**Acylglycerol kinase (AGK) in Chlorocebus sabaeus**

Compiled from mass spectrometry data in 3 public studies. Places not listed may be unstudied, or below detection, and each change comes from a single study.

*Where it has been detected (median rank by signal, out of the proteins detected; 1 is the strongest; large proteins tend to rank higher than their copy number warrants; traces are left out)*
- COS-7 cells; no. 1100 of 7900 (1 study)
- Vero E6 cells; no. 2600 of 6100 (1 study)
- Vero E6 cells (Chlorocebus sabaeus with Severe acute respiratory syndrome coronavirus 2); no. 2700 of 5200 (2 studies, 2400 to 2900)